Proteins co-purifying with GFP-tagged Aubergine from 0–2 h oskar mutant Drosophila melanogaster embryos

Aubergine (Aub), a piRNA-binding PIWI protein supplied by the mother, normally accumulates in the germ plasm at the posterior pole of the embryo. Oskar is needed to assemble the germ plasm, so oskar mutant embryos lack it. GFP-Aub was expressed in the maternal germline of oskar mutants and pulled down with GFP-trap beads from early embryos. Pull-downs from embryos expressing GFP alone serve as the control.

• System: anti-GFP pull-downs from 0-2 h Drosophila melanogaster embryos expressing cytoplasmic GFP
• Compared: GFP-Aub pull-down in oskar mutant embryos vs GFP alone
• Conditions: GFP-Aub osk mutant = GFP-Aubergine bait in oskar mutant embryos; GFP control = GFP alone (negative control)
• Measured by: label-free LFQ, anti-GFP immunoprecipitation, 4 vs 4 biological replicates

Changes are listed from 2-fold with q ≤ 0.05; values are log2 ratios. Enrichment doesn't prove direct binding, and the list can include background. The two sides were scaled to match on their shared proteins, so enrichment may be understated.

Of 972 proteins compared, 57 were enriched.

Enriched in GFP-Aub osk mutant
gene,description,log2_ratio,consistent_replicates
tud,Protein tudor,+8.6,4/4
aub,Protein aubergine,+7.9,4/4
Dmel\CG7878,RNA helicase,+3.8,4/4
BoYb,Putative ATP-dependent RNA helicase BoYb,+3.3,2/2
RpL24,Large ribosomal subunit protein eL24,+3.0,3/3
RpS18,Small ribosomal subunit protein uS13,+3.0,4/4
RpS6,Small ribosomal subunit protein eS6,+2.9,3/3
rig,Gem-associated protein 5,+2.8,4/4
larp,La-related protein 1,+2.7,4/4
RpL36,Large ribosomal subunit protein eL36,+2.7,3/3
RpL21,Large ribosomal subunit protein eL21,+2.6,4/4
RpL14,Large ribosomal subunit protein eL14,+2.6,4/4
RpS24,40S ribosomal protein S24,+2.5,2/2
pAbp,Polyadenylate-binding protein,+2.3,4/4
RpL23,Large ribosomal subunit protein uL14,+2.3,3/3
RpS27,40S ribosomal protein S27,+2.3,4/4
RpS8,Small ribosomal subunit protein eS8,+2.2,4/4
RpL17,Large ribosomal subunit protein uL22,+2.2,3/3
RpL26,GEO07453p1,+2.2,4/4
RpS4,Small ribosomal subunit protein eS4,+2.2,4/4
RpS10b,Small ribosomal subunit protein eS10B,+2.2,4/4
RpL27A,Large ribosomal subunit protein uL15,+2.1,4/4
RpS9,Small ribosomal subunit protein uS4,+2.1,4/4
RpL19,Large ribosomal subunit protein eL19,+2.1,4/4
fmt,"Fiery mountain, isoform D",+2.0,4/4
RpS2,Small ribosomal subunit protein uS5,+2.0,4/4
RpL4,Large ribosomal subunit protein uL4,+2.0,4/4
RpS25,Small ribosomal subunit protein eS25,+2.0,4/4
RpS11,Small ribosomal subunit protein uS17,+2.0,3/3
RpLP2,Large ribosomal subunit protein P2,+1.9,4/4
RpL27,60S ribosomal protein L27,+1.9,4/4
RpS15,40S ribosomal protein S15,+1.9,4/4
RpLP1,Large ribosomal subunit protein P1,+1.8,4/4
RpL18A,Large ribosomal subunit protein eL20,+1.8,4/4
RpL13,Large ribosomal subunit protein eL13,+1.8,4/4
RpL9,Large ribosomal subunit protein uL6,+1.8,4/4
Imp,"IGF-II mRNA-binding protein, isoform L",+1.8,4/4
RpL30,Large ribosomal subunit protein eL30,+1.8,4/4
RpL10Ab,Large ribosomal subunit protein uL1,+1.8,4/4
RpS15Aa/RpS15Ab,Small ribosomal subunit protein uS8A,+1.7,4/4
RpL28,Large ribosomal subunit protein eL28,+1.7,4/4
RpL35A,Large ribosomal subunit protein eL33,+1.7,4/4
rump,FI21236p1,+1.7,4/4
tral,"Trailer hitch, isoform H",+1.7,4/4
RpL23A,FI01658p,+1.7,4/4
RpL5,Large ribosomal subunit protein uL18,+1.7,4/4
Yp2,Vitellogenin-2,+1.6,4/4
RpL12,Large ribosomal subunit protein uL11,+1.6,4/4
Ptcd3,Small ribosomal subunit protein mS39,+1.5,4/4
RpS16,Small ribosomal subunit protein uS9,+1.5,4/4
RpL3,Large ribosomal subunit protein uL3,+1.4,4/4
RpL15,Large ribosomal subunit protein eL15,+1.3,4/4
RpS3,Small ribosomal subunit protein uS3,+1.3,4/4
RpS20,Small ribosomal subunit protein uS10,+1.3,4/4

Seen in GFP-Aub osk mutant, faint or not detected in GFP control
gene_name,description,replicates_detected
fit,Female-specific independent of transformer,4/4
CG6693,J domain-containing protein CG6693,4/4
vls,Protein valois,4/4

Tudor remains the strongest partner even without germ plasm. The RNA helicase BoYb, Gemin5 (rig) and La-related protein 1 are also enriched, and Valois is detected only with the bait. The many ribosomal proteins and poly(A)-binding protein point to a link with the translation machinery; because no nuclease was used, some partners may be bridged by RNA.